== hht1 – Histone H3.1/H3.2 in Schizosaccharomyces pombe ==

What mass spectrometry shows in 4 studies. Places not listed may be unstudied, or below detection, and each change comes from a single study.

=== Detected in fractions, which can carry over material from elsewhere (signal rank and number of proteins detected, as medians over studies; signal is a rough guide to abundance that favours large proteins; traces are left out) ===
cultured cells, culture medium  rank 560 of 2800 (1 study)

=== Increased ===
phosphate-free medium for 12 h vs before starvation, in Schizosaccharomyces pombe whole-cell lysates: 1.3×
phosphate starvation for 12 h vs phosphate-replete medium, in culture medium of Schizosaccharomyces pombe cells grown in defined synthetic medium for 12 h: 2.4× (n=3)

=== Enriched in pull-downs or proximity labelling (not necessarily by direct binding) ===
GFP-CENP-A (Cnp1) pull-down vs untagged control, in anti-GFP pull-downs of MNase-solubilized chromatin from fission yeast cells: 590× (n=4)
Ino80-3HA pull-down vs untagged control, in anti-HA pull-downs from fission yeast cells: 110× (n=3)
Epe1-GFP pull-down vs untagged control, in anti-GFP pull-downs from Schizosaccharomyces pombe cells: 4.8× (n=3)